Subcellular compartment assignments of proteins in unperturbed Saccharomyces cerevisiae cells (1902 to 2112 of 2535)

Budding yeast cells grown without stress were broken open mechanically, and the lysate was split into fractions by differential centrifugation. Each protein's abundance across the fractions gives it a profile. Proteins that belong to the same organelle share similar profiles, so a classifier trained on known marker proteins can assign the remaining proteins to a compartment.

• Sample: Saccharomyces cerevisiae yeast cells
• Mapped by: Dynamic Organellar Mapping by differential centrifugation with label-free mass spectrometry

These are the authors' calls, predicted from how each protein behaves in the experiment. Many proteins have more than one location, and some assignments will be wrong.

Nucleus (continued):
gene	protein id	description
RDH54	P38086	DNA repair and recombination protein RDH54
REB1	P21538	DNA-binding protein REB1
REF2	P42073	RNA end formation protein 2
REP1	P03871	Partitioning protein REP1
REP2	P03872	Partitioning protein REP2
RET1	P22276	DNA-directed RNA polymerase III subunit RPC2
REX4	Q08237	RNA exonuclease 4
RFA1	P22336	Replication factor A protein 1
RFA2	P26754	Replication factor A protein 2
RFA3	P26755	Replication factor A protein 3
RFC1	P38630	Replication factor C subunit 1
RFC2	P40348	Replication factor C subunit 2
RFC3	P38629	Replication factor C subunit 3
RFC4	P40339	Replication factor C subunit 4
RFC5	P38251	Replication factor C subunit 5
RGR1	P19263	Mediator of RNA polymerase II transcription subunit 14
RIF1	P29539	Telomere length regulator protein RIF1
RIX1	P38883	Pre-rRNA-processing protein RIX1
RIX7	Q07844	Ribosome biogenesis ATPase RIX7
RKM4	Q12504	Ribosomal lysine N-methyltransferase 4
RLF2	Q12495	Chromatin assembly factor 1 subunit A
RLP24	Q07915	Ribosome biogenesis protein RLP24
RLP7	P40693	Ribosome biogenesis protein RLP7
RNA14	P25298	mRNA 3'-end-processing protein RNA14
RNA15	P25299	mRNA 3'-end-processing protein RNA15
RNH201	P53942	Ribonuclease H2 subunit A
RNH202	Q05635	Ribonuclease H2 subunit B
RNH70	P53331	RNA exonuclease 1
RNR4	P49723	Ribonucleoside-diphosphate reductase small chain 2
RNT1	Q02555	Ribonuclease 3
ROK1	P45818	ATP-dependent RNA helicase ROK1
RPA12	P32529	DNA-directed RNA polymerase I subunit RPA12
RPA135	P22138	DNA-directed RNA polymerase I subunit RPA135
RPA14	P50106	DNA-directed RNA polymerase I subunit RPA14
RPA190	P10964	DNA-directed RNA polymerase I subunit RPA190
RPA34	P47006	DNA-directed RNA polymerase I subunit RPA34
RPA43	P46669	DNA-directed RNA polymerase I subunit RPA43
RPA49	Q01080	DNA-directed RNA polymerase I subunit RPA49
RPB10	P22139	DNA-directed RNA polymerases I, II, and III subunit RPABC5
RPB11	P38902	DNA-directed RNA polymerase II subunit RPB11
RPB2	P08518	DNA-directed RNA polymerase II subunit RPB2
RPB3	P16370	DNA-directed RNA polymerase II subunit RPB3
RPB4	P20433	DNA-directed RNA polymerase II subunit RPB4
RPB5	P20434	DNA-directed RNA polymerases I, II, and III subunit RPABC1
RPB7	P34087	DNA-directed RNA polymerase II subunit RPB7
RPB8	P20436	DNA-directed RNA polymerases I, II, and III subunit RPABC3
RPC10	P40422	DNA-directed RNA polymerases I, II, and III subunit RPABC4
RPC11	Q04307	DNA-directed RNA polymerase III subunit RPC10
RPC17	P47076	DNA-directed RNA polymerase III subunit RPC9
RPC19	P28000	DNA-directed RNA polymerases I and III subunit RPAC2
RPC31	P17890	DNA-directed RNA polymerase III subunit RPC7
RPC34	P32910	DNA-directed RNA polymerase III subunit RPC6
RPC37	P36121	DNA-directed RNA polymerase III subunit RPC5
RPC40	P07703	DNA-directed RNA polymerases I and III subunit RPAC1
RPC53	P25441	DNA-directed RNA polymerase III subunit RPC4
RPC82	P32349	DNA-directed RNA polymerase III subunit RPC3
RPD3	P32561	Histone deacetylase RPD3
RPF1	P38805	Ribosome production factor 1
RPF2	P36160	Ribosome biogenesis protein RPF2
RPO21	P04050	DNA-directed RNA polymerase II subunit RPB1
RPO26	P20435	DNA-directed RNA polymerases I, II, and III subunit RPABC2
RPO31	P04051	DNA-directed RNA polymerase III subunit RPC1
RPP1	P38786	Ribonuclease P/MRP protein subunit RPP1
RRB1	Q04225	Ribosome assembly protein RRB1
RRP1	P35178	Ribosomal RNA-processing protein 1
RRP12	Q12754	Ribosomal RNA-processing protein 12
RRP14	P36080	Ribosomal RNA-processing protein 14
RRP15	Q06511	Ribosomal RNA-processing protein 15
RRP17	Q04031	Ribosomal RNA-processing protein 17
RRP3	P38712	ATP-dependent rRNA helicase RRP3
RRP36	Q12481	rRNA biogenesis protein RRP36
RRP4	P38792	Exosome complex component RRP4
RRP40	Q08285	Exosome complex component RRP40
RRP42	Q12277	Exosome complex component RRP42
RRP43	P25359	Exosome complex component RRP43
RRP45	Q05636	Exosome complex component RRP45
RRP46	P53256	Exosome complex component RRP46
RRP5	Q05022	rRNA biogenesis protein RRP5
RRP6	Q12149	Exosome complex exonuclease RRP6
RRP7	P25368	Ribosomal RNA-processing protein 7
RRP8	P38961	25S rRNA (adenine(645)-N(1))-methyltransferase
RRP9	Q06506	Ribosomal RNA-processing protein 9
RRS1	Q08746	Regulator of ribosome biosynthesis
RRT14	P40470	Regulator of rDNA transcription protein 14
RSA3	Q05942	Ribosome assembly protein 3
RSA4	P25382	Ribosome assembly protein 4
RSC1	P53236	Chromatin structure-remodeling complex subunit RSC1
RSC2	Q06488	Chromatin structure-remodeling complex subunit RSC2
RSC3	Q06639	Chromatin structure-remodeling complex protein RSC3
RSC30	P38781	Chromatin structure-remodeling complex protein RSC30
RSC4	Q02206	Chromatin structure-remodeling complex subunit RSC4
RSC58	Q07979	Chromatin structure-remodeling complex protein RSC58
RSC6	P25632	Chromatin structure-remodeling complex protein RSC6
RSC8	P43609	Chromatin structure-remodeling complex protein RSC8
RSC9	Q03124	Chromatin structure-remodeling complex subunit RSC9
RSE1	Q04693	Pre-mRNA-splicing factor RSE1
RTF1	P53064	RNA polymerase-associated protein RTF1
RTT102	P53330	Regulator of Ty1 transposition protein 102
RTT103	Q05543	Regulator of Ty1 transposition protein 103
RTT106	P40161	Histone chaperone RTT106
RTT107	P38850	Regulator of Ty1 transposition protein 107
RVB1	Q03940	RuvB-like protein 1
RVB2	Q12464	RuvB-like protein 2
RXT2	P38255	Transcriptional regulatory protein RXT2
SAC3	P46674	Nuclear mRNA export protein SAC3
SAS10	Q12136	Something about silencing protein 10
SCC2	Q04002	Sister chromatid cohesion protein 2
SCC4	P40090	MAU2 chromatid cohesion factor homolog
SDA1	P53313	Protein SDA1
SDS3	P40505	Transcriptional regulatory protein SDS3
SEN1	Q00416	Helicase SEN1
SET2	P46995	Histone-lysine N-methyltransferase, H3 lysine-36 specific
SET3	P36124	SET domain-containing protein 3
SFH1	Q06168	Chromatin structure-remodeling complex subunit SFH1
SGD1	Q06132	Suppressor of glycerol defect protein 1
SGF29	P25554	SAGA complex subunit SGF29
SGF73	P53165	SAGA complex subunit SGF73
SGV1	P23293	Serine/threonine-protein kinase BUR1
SIF2	P38262	SIR4-interacting protein SIF2
SIN3	P22579	Transcriptional regulatory protein SIN3
SIN4	P32259	Mediator of RNA polymerase II transcription subunit 16
SIR2	P06700	NAD-dependent histone deacetylase SIR2
SIR3	P06701	Regulatory protein SIR3
SIR4	P11978	Regulatory protein SIR4
SKI6	P46948	Exosome complex component SKI6
SKN7	P38889	Transcription factor SKN7
SKO1	Q02100	CRE-binding bZIP protein SKO1
SLK19	Q08581	Kinetochore protein SLK19
SLX9	P53251	Ribosome biogenesis protein SLX9
SMB1	P40018	Small nuclear ribonucleoprotein-associated protein B
SMC1	P32908	Structural maintenance of chromosomes protein 1
SMC2	P38989	Structural maintenance of chromosomes protein 2
SMC3	P47037	Structural maintenance of chromosomes protein 3
SMC4	Q12267	Structural maintenance of chromosomes protein 4
SMC5	Q08204	Structural maintenance of chromosomes protein 5
SMC6	Q12749	Structural maintenance of chromosomes protein 6
SMD1	Q02260	Small nuclear ribonucleoprotein Sm D1
SMD2	Q06217	Small nuclear ribonucleoprotein Sm D2
SMX3	P54999	Small nuclear ribonucleoprotein F
SNF12	P53628	Transcription regulatory protein SNF12
SNF2	P22082	Transcription regulatory protein SNF2
SNF5	P18480	SWI/SNF chromatin-remodeling complex subunit SNF5
SNF6	P18888	Transcription regulatory protein SNF6
SNT1	P25357	Probable DNA-binding protein SNT1
SNU114	P36048	Pre-mRNA-splicing factor SNU114
SNU13	P39990	13 kDa ribonucleoprotein-associated protein
SNU71	P53207	U1 small nuclear ribonucleoprotein component SNU71
SOF1	P33750	Protein SOF1
SPB1	P25582	27S pre-rRNA (guanosine(2922)-2'-O)-methyltransferase
SPB4	P25808	ATP-dependent rRNA helicase SPB4
SPC34	P36131	DASH complex subunit SPC34
SPN1	Q06505	Transcription factor SPN1
SPT15	P13393	TATA-box-binding protein
SPT16	P32558	FACT complex subunit SPT16
SPT3	P06844	SAGA complex subunit SPT3
SPT4	P32914	Transcription elongation factor SPT4
SPT5	P27692	Transcription elongation factor SPT5
SPT6	P23615	Transcription elongation factor SPT6
SPT7	P35177	SAGA complex subunit SPT7
SPT8	P38915	SAGA complex subunit SPT8
SRB4	P32569	Mediator of RNA polymerase II transcription subunit 17
SRB5	P32585	Mediator of RNA polymerase II transcription subunit 18
SRM1	P21827	Guanine nucleotide exchange factor SRM1
SRP40	P32583	Suppressor protein SRP40
SSF1	P38789	Ribosome biogenesis protein SSF1
SSF2	Q12153	Ribosome biogenesis protein SSF2
SSL1	Q04673	General transcription and DNA repair factor IIH subunit SSL1
SSL2	Q00578	General transcription and DNA repair factor IIH helicase/translocase subunit XPB/SSL2
SSN2	P38931	Mediator of RNA polymerase II transcription subunit 13
SSU72	P53538	RNA polymerase II subunit A C-terminal domain phosphatase SSU72
STE12	P13574	Protein STE12
STH1	P32597	Nuclear protein STH1/NPS1
STO1	P34160	Nuclear cap-binding protein complex subunit 1
SUA7	P29055	Transcription initiation factor IIB
SUB1	P54000	RNA polymerase II transcriptional coactivator SUB1
SUM1	P46676	Suppressor of mar1-1 protein
SUS1	Q6WNK7	SAGA complex subunit SUS1
SWC3	P31376	SWR1-complex protein 3
SWC4	P53201	SWR1-complex protein 4
SWD2	P36104	COMPASS component SWD2
SWI1	P09547	SWI/SNF chromatin-remodeling complex subunit SWI1
SWI3	P32591	SWI/SNF complex subunit SWI3
SWI6	P09959	Regulatory protein SWI6
SWP82	P43554	SWI/SNF global transcription activator complex subunit SWP82
SWR1	Q05471	Helicase SWR1
SXM1	Q04175	Importin beta SMX1
SYO1	Q07395	Synchronized import protein 1
TAF1	P46677	Transcription initiation factor TFIID subunit 1
TAF10	Q12030	SAGA complex/transcription factor TFIID complex subunit TAF10
TAF11	Q04226	Transcription initiation factor TFIID subunit 11
TAF12	Q03761	SAGA complex/transcription factor TFIID complex subunit TAF12
TAF14	P35189	Transcription initiation factor TFIID subunit 14
TAF2	P23255	Transcription initiation factor TFIID subunit 2
TAF3	Q12297	Transcription initiation factor TFIID subunit 3
TAF4	P50105	Transcription initiation factor TFIID subunit 4
TAF5	P38129	SAGA complex/transcription factor TFIID complex subunit TAF5
TAF6	P53040	SAGA complex/transcription factor TFIID complex subunit TAF6
TAF7	Q05021	Transcription initiation factor TFIID subunit 7
TAF8	Q03750	Transcription initiation factor TFIID subunit 8
TAF9	Q05027	SAGA complex/transcription factor TFIID complex subunit TAF9
TAN1	P53072	tRNA acetyltransferase TAN1
TBF1	Q02457	Protein TBF1
TDA9	Q04545	Probable transcription factor TDA9
TEX1	P53851	Protein TEX1
TFA1	P36100	Transcription initiation factor IIE subunit alpha
TFA2	P36145	Transcription initiation factor IIE subunit beta
TFB1	P32776	General transcription and DNA repair factor IIH subunit TFB1
TFB2	Q02939	General transcription and DNA repair factor IIH subunit TFB2
TFB3	Q03290	RNA polymerase II transcription factor B subunit 3
TFB4	Q12004	General transcription and DNA repair factor IIH subunit TFB4
TFB5	Q3E7C1	General transcription and DNA repair factor IIH subunit TFB5